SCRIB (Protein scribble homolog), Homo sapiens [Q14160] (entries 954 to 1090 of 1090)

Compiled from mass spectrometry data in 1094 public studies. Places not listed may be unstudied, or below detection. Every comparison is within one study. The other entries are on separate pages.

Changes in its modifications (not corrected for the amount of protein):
S1486 phosphorylation (Q14160): human OVCAR5 ovarian cancer cells; cisplatin for 24 h vs untreated, V5-CT45 cells: 2.6-fold lower (n=4)
S1486 phosphorylation (A0A0G2JPP5): human PANC-1 pancreatic carcinoma cells; vvDD-IL2 vaccinia virus infection vs mock: 1.6-fold lower (n=4)
S1486 phosphorylation (Q14160): human retinal pigment epithelial cells; USP7 inhibitor (4 h) vs untreated: 1.8-fold higher (n=2)
S1486 phosphorylation (Q14160): human RPE1 epithelial cells; DYRK1B-SFB overexpression (doxycycline, 36 h) vs DYRK1B control line: 1.8-fold higher (n=2)
S1486 phosphorylation (A0A0G2JNZ2): human pluripotent stem cells differentiating into cerebral organoids; 4 days vs 0 min of differentiation: 1.4-fold lower (n=4)
S1500 phosphorylation (A0A0G2JMS7): human skin-derived mast cells cultured from skin; SCF (8 min) vs untreated: 5.1-fold higher (n=3)
S1500 phosphorylation (A0A0G2JMS7): human skin-derived mast cells cultured from skin; SCF (30 min) vs untreated: 6.1-fold higher (n=3)
S1500 phosphorylation (A0A0G2JMS7): human skin-derived mast cells cultured from foreskin tissue; SCF (8 min) vs untreated: 5.1-fold higher (n=3)
S1500 phosphorylation (A0A0G2JMS7): human skin-derived mast cells cultured from foreskin tissue; SCF (30 min) vs untreated: 6.1-fold higher (n=3)
S1508 phosphorylation (Q14160): human 59M ovarian cancer cells; CT45 siRNA vs control siRNA, carboplatin: 1.5-fold lower (n=4)
S1508 phosphorylation (Q14160): human HCT116 cells; Salmonella infection (30 min) vs uninfected: 1.5-fold higher (n=3)
S1508 phosphorylation (A0A0G2JPP5): human PANC-1 pancreatic carcinoma cells; vvDD-IL2 vaccinia virus infection vs mock: 2.3-fold lower (n=4)
S1508 phosphorylation (Q14160): differentiated human SGBS adipocytes at day 12; 2 µM rosiglitazone vs solvent control: 1.5-fold lower (n=4)
S1508 phosphorylation (A0A0G2JNZ2): human pluripotent stem cells differentiating into cerebral organoids; 4 days vs 0 min of differentiation: 3.3-fold higher (n=4)
S1508 phosphorylation (A0A0G2JNZ2): human pluripotent stem cells differentiating into cerebral organoids; 8 days vs 0 min of differentiation: 6.2-fold higher (n=4)
S1508 phosphorylation (Q14160): human SW-480 colorectal adenocarcinoma cells; LB-100 (4 µM, 12 h) vs untreated: 1.7-fold higher (n=4)
S1508 phosphorylation (Q14160): human SW837 colorectal cancer cells; MRTX1257 (24 h) vs DMSO: 1.4-fold lower (n=4)
S1508 phosphorylation (Q14160): human SW837 colorectal cancer cells; MRTX1257 (72 h) vs DMSO: 2.3-fold lower (n=4)
S1508 phosphorylation (Q14160): CMAS knockout THP-1 macrophages stimulated with LPS; lipid-tethered Siglec-9 glycopolypeptide vs vehicle, both with LPS for 5 min: 1.4-fold lower (n=3)
S1541 phosphorylation (Q14160): human 59M ovarian cancer cells; CT45 siRNA vs control siRNA, untreated: 2.7-fold higher (n=4)
S1541 phosphorylation (Q14160): human 59M ovarian cancer cells; CT45 siRNA vs control siRNA, carboplatin: 3.5-fold higher (n=4)
S1541 phosphorylation (Q14160): human A549-ACE2 cells; SARS-CoV-2 infection (24 h) vs mock: 9.2-fold lower (n=3)
S1541 phosphorylation (Q14160): human DLD-1 cells; 10% serum (10 min) vs untreated: 1.6-fold lower (n=4)
S1541 phosphorylation (Q14160): human HaCaT cells; 10% serum (10 min) vs untreated: 1.7-fold lower (n=4)
S1541 phosphorylation (A0A0G2JNZ2): human PANC-1 pancreatic carcinoma cells; vvDD-IL2 vaccinia virus infection vs mock: 1.5-fold lower (n=4)
S1547 phosphorylation (Q14160): human 59M ovarian cancer cells; CT45 siRNA vs control siRNA, carboplatin: 5.8-fold higher (n=4)
S1547 phosphorylation (Q14160): differentiated human SGBS adipocytes at day 12; 2 µM rosiglitazone vs solvent control: quantified only in solvent (n=4)
S1547 phosphorylation (Q14160): differentiated human SGBS adipocytes at day 12 vs human SGBS preadipocytes; differentiated adipocytes (solvent) vs preadipocytes: quantified only in solvent (n=4)
S1561 phosphorylation (Q14160): human HaCaT cells; 10% serum (10 min) vs untreated: 380-fold higher (n=4)
S1561 phosphorylation (A0A0G2JPP5): human PANC-1 pancreatic carcinoma cells; vvDD-IL2 vaccinia virus infection vs mock: 2.1-fold lower (n=4)
S1561 phosphorylation (Q14160): differentiated human SGBS adipocytes at day 12 vs human SGBS preadipocytes; differentiated adipocytes (solvent) vs preadipocytes: quantified only in solvent (n=4)
S1561 phosphorylation (A0A0G2JNZ2): human pluripotent stem cells differentiating into cerebral organoids; 4 days vs 0 min of differentiation: 1.4-fold higher (n=4)
S1561 phosphorylation (A0A0G2JNZ2): human pluripotent stem cells differentiating into cerebral organoids; 8 days vs 0 min of differentiation: 1.3-fold higher (n=4)
S1566 phosphorylation (A0A0G2JNZ2): human PANC-1 pancreatic carcinoma cells; vvDD-IL2 vaccinia virus infection vs mock: 1.4-fold lower (n=4)
S1566 phosphorylation (A0A0G2JNZ2): human pluripotent stem cells differentiating into cerebral organoids; 4 days vs 0 min of differentiation: 1.4-fold higher (n=4)
S1581 phosphorylation (A0A0G2JNZ2): human U251 glioblastoma cells; 10 µM L41 (72 h) vs untreated: 1.8-fold lower (n=4)
S1581 phosphorylation (A0A0G2JNZ2): human U251 glioblastoma cells; 10 µM ALGERNON (72 h) vs untreated: 1.7-fold lower (n=4)
S1604 phosphorylation (Q14160): human OVCAR5 ovarian cancer cells; cisplatin for 24 h vs untreated, V5 control cells: 2.1-fold higher (n=4)
S1604 phosphorylation (Q14160): human OVCAR5 ovarian cancer cells; cisplatin for 24 h vs untreated, V5-CT45 cells: 2.1-fold higher (n=4)
S1606 phosphorylation (Q14160): human SU-DHL-4 cells; additional 10% serum (10 min) vs untreated: 240-fold higher (n=4)
S1625 phosphorylation (Q14160): human DLD-1 cells; 10% serum (10 min) vs untreated: 1.8-fold lower (n=4)
S23 phosphorylation (Q14160): human cardiac myocytes (HCM) in culture; 10% serum (10 min) vs untreated: 1.8-fold lower (n=4)
S23 phosphorylation (Q14160): human SU-DHL-4 cells; additional 10% serum (10 min) vs untreated: 2.9-fold higher (n=4)
S35 phosphorylation (Q14160): human 5637 bladder cancer cells; hypoxia and glucose deprivation vs normoxia and glucose-replete: 3.7-fold higher (n=3)
S35 phosphorylation (Q14160): human cardiac myocytes (HCM) in culture; 10% serum (10 min) vs untreated: 1.9-fold lower (n=4)
S35 phosphorylation (Q14160): human HCT116 cells; Salmonella infection (30 min) vs uninfected: 1.5-fold higher (n=3)
S35 phosphorylation (Q14160): human HCT116 cells; Salmonella infection (2 h) vs uninfected: 1.8-fold higher (n=3)
S35 phosphorylation (Q14160): human HMEC-1 microvascular endothelial cells; cardiac progenitor cell EVs (30 min) vs PBS: 2.2-fold higher (n=3)
S35 phosphorylation (Q14160): human MCF7 breast cancer cells; tamoxifen-resistant (TAMR) vs parental, both serum-starved and unstimulated: 6-fold higher (n=3)
S35 phosphorylation (Q14160): human OVCAR5 ovarian cancer cells; cisplatin for 24 h vs untreated, V5 control cells: 3.6-fold lower (n=4)
S37 phosphorylation (Q14160): human cardiac myocytes (HCM) in culture; 10% serum (10 min) vs untreated: 1.7-fold lower (n=4)
S37 phosphorylation (Q14160): human ML-1 cells; 10% serum (10 min) vs untreated: 2.1-fold lower (n=4)
S421 phosphorylation (A0A0G2JMS7): human RPE-1 retinal pigment epithelial cells; DYRK1A(WT)-SFB overexpression vs parental: 1.4-fold higher (n=4)
S421 phosphorylation (A0A0G2JMS7): human RPE-1 retinal pigment epithelial cells; kinase-dead DYRK1A(K188R)-SFB vs wild-type DYRK1A-SFB overexpression: 1.7-fold lower (n=4)
S423 phosphorylation (A0A0G2JMS7): human MM.1S multiple myeloma cells; z-VAD-FMK added to carfilzomib vs carfilzomib alone: 2-fold higher (n=3)
S493 phosphorylation (Q14160): human BL-2 Burkitt lymphoma cells; 30 min anti-IgM stimulation vs unstimulated, both with DMSO solvent: 1.8-fold higher (n=2)
S493 phosphorylation (Q14160): human cardiac myocytes (HCM) in culture; 10% serum (10 min) vs untreated: 1.8-fold higher (n=4)
S493 phosphorylation (Q14160): human DLD-1 cells; 10% serum (10 min) vs untreated: 1.6-fold higher (n=4)
S493 phosphorylation (Q14160): human ML-1 cells; 10% serum (10 min) vs untreated: 2.6-fold higher (n=4)
S502 phosphorylation (Q14160): differentiated human SGBS adipocytes at day 12; 2 µM rosiglitazone vs solvent control: 2.5-fold lower (n=4)
S502 phosphorylation (Q14160): differentiated human SGBS adipocytes at day 12 vs human SGBS preadipocytes; differentiated adipocytes (solvent) vs preadipocytes: 4.6-fold higher (n=4)
S504 phosphorylation (Q14160): human MCF7 breast cancer cells; tamoxifen-resistant (TAMR) vs parental, both serum-starved and unstimulated: 3.3-fold lower (n=3)
S504 phosphorylation (A0A0G2JPP5): human PANC-1 pancreatic carcinoma cells; vvDD-IL2 vaccinia virus infection vs mock: 2-fold lower (n=4)
S504 phosphorylation (Q14160): human retinal pigment epithelial cells; USP7 inhibitor (2 h) vs untreated: 1.3-fold lower (n=3)
S504 phosphorylation (Q14160): differentiated human SGBS adipocytes at day 12; 2 µM rosiglitazone vs solvent control: 2.6-fold lower (n=4)
S504 phosphorylation (Q14160): differentiated human SGBS adipocytes at day 12 vs human SGBS preadipocytes; differentiated adipocytes (solvent) vs preadipocytes: 5.1-fold higher (n=4)
S504 phosphorylation (A0A0G2JNZ2): human U251 glioblastoma cells; 10 µM L41 (72 h) vs untreated: 2.2-fold lower (n=4)
S504 phosphorylation (A0A0G2JNZ2): human U251 glioblastoma cells; 10 µM ALGERNON (72 h) vs untreated: 1.6-fold lower (n=4)
S668 phosphorylation (A0A0G2JPP5): human PANC-1 pancreatic carcinoma cells; vvDD-IL2 vaccinia virus infection vs mock: 2.4-fold lower (n=4)
S683 phosphorylation (A0A0G2JMS7): human RPE-1 retinal pigment epithelial cells; kinase-dead DYRK1A(K188R)-SFB vs wild-type DYRK1A-SFB overexpression: 2.1-fold higher (n=4)
S688 and/or T689 phosphorylation (Q14160): human SW-480 colorectal adenocarcinoma cells; LB-100 (4 µM, 12 h) vs untreated: 1.8-fold lower (n=4)
S703 phosphorylation (Q14160): human BL-2 Burkitt lymphoma cells; 30 min anti-IgM stimulation vs unstimulated, both with DMSO solvent: 2.2-fold higher (n=2)
S703 phosphorylation (Q14160): human DLD-1 cells; 10% serum (10 min) vs untreated: 2.3-fold higher (n=4)
S708 phosphorylation (Q14160): human HaCaT cells; 10% serum (10 min) vs untreated: 1.8-fold higher (n=4)
S741 phosphorylation (Q14160): human cardiac myocytes (HCM) in culture; 10% serum (10 min) vs untreated: 2.8-fold higher (n=4)
S741 phosphorylation (Q14160): human HaCaT cells; 10% serum (10 min) vs untreated: 5-fold higher (n=4)
S754 phosphorylation (A0A0G2JMS7): human skin-derived mast cells cultured from skin; SCF (8 min) vs untreated: 2.3-fold higher (n=3)
S754 phosphorylation (A0A0G2JMS7): human skin-derived mast cells cultured from skin; SCF (30 min) vs untreated: 2.8-fold higher (n=3)
S754 phosphorylation (A0A0G2JMS7): human skin-derived mast cells cultured from foreskin tissue; SCF (8 min) vs untreated: 2.3-fold higher (n=3)
S754 phosphorylation (A0A0G2JMS7): human skin-derived mast cells cultured from foreskin tissue; SCF (30 min) vs untreated: 2.8-fold higher (n=3)
S764 phosphorylation (Q14160): human NCI-H358 lung cancer cells; MRTX1257 (24 h) vs DMSO: 1.4-fold lower (n=4)
S764 phosphorylation (A0A0G2JPP5): human PANC-1 pancreatic carcinoma cells; vvDD-IL2 vaccinia virus infection vs mock: 1.8-fold lower (n=4)
S764 phosphorylation (A0A0G2JNZ2): human pluripotent stem cells differentiating into cerebral organoids; 4 days vs 0 min of differentiation: 1.5-fold higher (n=4)
S764 phosphorylation (A0A0G2JNZ2): human pluripotent stem cells differentiating into cerebral organoids; 8 days vs 0 min of differentiation: 1.5-fold higher (n=4)
S772 phosphorylation (A0A0G2JMS7): human skin-derived mast cells cultured from skin; SCF (8 min) vs untreated: 2.5-fold higher (n=3)
S772 phosphorylation (A0A0G2JMS7): human skin-derived mast cells cultured from skin; SCF (30 min) vs untreated: 2.9-fold higher (n=3)
S772 phosphorylation (A0A0G2JMS7): human skin-derived mast cells cultured from foreskin tissue; SCF (8 min) vs untreated: 2.5-fold higher (n=3)
S772 phosphorylation (A0A0G2JMS7): human skin-derived mast cells cultured from foreskin tissue; SCF (30 min) vs untreated: 2.9-fold higher (n=3)
S835 phosphorylation (Q14160): human 5637 bladder cancer cells; hypoxia and glucose deprivation vs normoxia and glucose-replete: 2.3-fold lower (n=3)
S835 phosphorylation (Q14160): human BL-2 Burkitt lymphoma cells; 30 min anti-IgM stimulation vs unstimulated, both with DMSO solvent: 1.4-fold higher (n=2)
S835 phosphorylation (Q14160): human cardiac myocytes (HCM) in culture; 10% serum (10 min) vs untreated: 1.6-fold higher (n=4)
S835 phosphorylation (Q14160): human DLD-1 cells; 10% serum (10 min) vs untreated: 2.4-fold higher (n=4)
S835 phosphorylation (A0A0G2JNZ2): human MDA-MB-231 breast cancer cells; 500 nM HSND80 (4 h) vs DMSO: 5-fold lower (n=4)
S835 phosphorylation (A0A0G2JNZ2): human MDA-MB-231 breast cancer cells; 500 nM HSND80 (24 h) vs DMSO: 2.9-fold lower (n=4)
S835 phosphorylation (Q14160): human OVCAR5 ovarian cancer cells; cisplatin for 24 h vs untreated, V5 control cells: 2.6-fold lower (n=4)
S835 phosphorylation (A0A0G2JPP5): human PANC-1 pancreatic carcinoma cells; vvDD-IL2 vaccinia virus infection vs mock: 1.7-fold lower (n=4)
S835 phosphorylation (Q14160): human RPE1 epithelial cells; DYRK1B-SFB overexpression (doxycycline, 36 h) vs DYRK1B control line: 2-fold lower (n=2)
S853 phosphorylation (Q14160): human BL-2 Burkitt lymphoma cells; 30 min anti-IgM stimulation vs unstimulated, both with DMSO solvent: 1.3-fold higher (n=2)
S853 phosphorylation (Q14160): human HCT116 cells; Salmonella infection (30 min) vs uninfected: 1.9-fold lower (n=3)
S853 phosphorylation (Q14160): human OVCAR5 ovarian cancer cells; cisplatin for 24 h vs untreated, V5 control cells: 1.8-fold lower (n=4)
S853 phosphorylation (A0A0G2JPP5): human PANC-1 pancreatic carcinoma cells; vvDD-IL2 vaccinia virus infection vs mock: 2.4-fold lower (n=4)
S853 phosphorylation (Q14160): human retinal pigment epithelial cells; USP7 inhibitor (2 h) vs untreated: 1.4-fold higher (n=3)
S853 phosphorylation (Q14160): human retinal pigment epithelial cells; USP7 inhibitor (4 h) vs untreated: 1.3-fold higher (n=2)
S853 phosphorylation (Q14160): human retinal pigment epithelial cells; okadaic acid vs untreated: 1.4-fold higher (n=3)
S853 phosphorylation (Q14160): human RPE1 epithelial cells; DYRK1B-SFB overexpression (doxycycline, 36 h) vs DYRK1B control line: 1.4-fold higher (n=2)
S875 phosphorylation (Q14160): human BL-2 Burkitt lymphoma cells; 30 min anti-IgM stimulation vs unstimulated, both with DMSO solvent: 4.1-fold higher (n=2)
S875 phosphorylation (Q14160): human cardiac myocytes (HCM) in culture; 10% serum (10 min) vs untreated: 1.9-fold higher (n=4)
S875 phosphorylation (Q14160): human DLD-1 cells; 10% serum (10 min) vs untreated: 1.7-fold higher (n=4)
S875 phosphorylation (Q14160): human HaCaT cells; 10% serum (10 min) vs untreated: 3.4-fold higher (n=4)
S875 phosphorylation (A0A0G2JPP5): human PANC-1 pancreatic carcinoma cells; vvDD-IL2 vaccinia virus infection vs mock: 2.7-fold lower (n=4)
S939 phosphorylation (Q14160): human HCT116 cells; Salmonella infection (30 min) vs uninfected: 3.5-fold higher (n=3)
S939 phosphorylation (Q14160): human HCT116 cells; Salmonella infection (2 h) vs uninfected: 2.5-fold higher (n=3)
T1261 phosphorylation (A0A0G2JMS7): human skin-derived mast cells cultured from skin; SCF (8 min) vs untreated: quantified only in SCF 8 min (n=3)
T1261 phosphorylation (A0A0G2JMS7): human skin-derived mast cells cultured from foreskin tissue; SCF (8 min) vs untreated: quantified only in SCF 8 min (n=3)
T1342 phosphorylation (Q14160): human BT-474 cells; 10% serum (10 min) vs untreated: 1.8-fold higher (n=4)
T1342 phosphorylation (Q14160): human cardiac myocytes (HCM) in culture; 10% serum (10 min) vs untreated: 2.9-fold higher (n=4)
T1342 phosphorylation (Q14160): human DLD-1 cells; 10% serum (10 min) vs untreated: 2.9-fold higher (n=4)
T1342 phosphorylation (Q14160): human ML-1 cells; 10% serum (10 min) vs untreated: 3.5-fold higher (n=4)
T1342 phosphorylation (Q14160): human SH-SY5Y neuroblastoma cells, serum-starved for 4 h; 1Ins analog (10 nM, 15 min) vs unstimulated: 1.6-fold higher (n=6)
T1342 phosphorylation (A0A0G2JNZ2): human U251 glioblastoma cells; 10 µM ALGERNON (72 h) vs untreated: 1.9-fold higher (n=4)
T1545 phosphorylation (Q14160): human 59M ovarian cancer cells; CT45 siRNA vs control siRNA, untreated: 2.7-fold higher (n=4)
T1545 phosphorylation (Q14160): human 59M ovarian cancer cells; CT45 siRNA vs control siRNA, carboplatin: 2.9-fold higher (n=4)
T1545 phosphorylation (Q14160): washed blood platelets from healthy adult volunteers; CRP-XL (10 µg/ml, 5 min) vs resting: 1.5-fold lower (n=5)
T1549 phosphorylation (Q14160): human retinal pigment epithelial cells; USP7 inhibitor (2 h) vs untreated: 1.5-fold higher (n=3)
T1549 phosphorylation (Q14160): human retinal pigment epithelial cells; USP7 inhibitor (4 h) vs untreated: 1.8-fold higher (n=2)
T1558 phosphorylation (A0A0G2JNZ2): patient-derived glioblastoma stem-like cells grown in culture; Humanin (200 nM, 12 h) vs untreated: 5.9-fold lower (n=3)
T394 phosphorylation (A0A0G2JMS7): human RPE-1 retinal pigment epithelial cells; kinase-dead DYRK1A(K188R)-SFB vs wild-type DYRK1A-SFB overexpression: 1.6-fold higher (n=4)
T475 phosphorylation (Q14160): human BL-2 Burkitt lymphoma cells; 30 min anti-IgM stimulation vs unstimulated, both with DMSO solvent: 1.6-fold higher (n=2)
T475 phosphorylation (Q14160): human Jurkat T cells; activation for 18 h vs unstimulated: 1.8-fold higher (n=3)
T475 phosphorylation (Q14160): differentiated human SGBS adipocytes at day 12 vs human SGBS preadipocytes; differentiated adipocytes (solvent) vs preadipocytes: 29-fold higher (n=4)
T607 phosphorylation (Q14160): human D425 medulloblastoma cells; bFGF (50 ng/ml, 5 min) vs PBS, both with DMSO pretreatment: 1.3-fold higher (n=3)
T749 phosphorylation (Q14160): human BL-2 Burkitt lymphoma cells; 30 min anti-IgM stimulation vs unstimulated, both with DMSO solvent: 1.4-fold lower (n=2)
T749 phosphorylation (A0A0G2JPP5): human PANC-1 pancreatic carcinoma cells; vvDD-IL2 vaccinia virus infection vs mock: 1.9-fold lower (n=4)
T749 phosphorylation (Q14160): human SW-480 colorectal adenocarcinoma cells; LB-100 (4 µM, 12 h) vs untreated: 1.8-fold higher (n=4)
T826 phosphorylation (Q14160): human A549 cells; HBSS starvation (1 h) vs fed DMEM: 1.6-fold lower (n=6)
T826 phosphorylation (Q14160): human SW-480 colorectal adenocarcinoma cells; LB-100 (4 µM, 12 h) vs untreated: 1.9-fold higher (n=4)
T883 phosphorylation (A0A0G2JPP5): human PANC-1 pancreatic carcinoma cells; vvDD-IL2 vaccinia virus infection vs mock: 2.1-fold lower (n=4)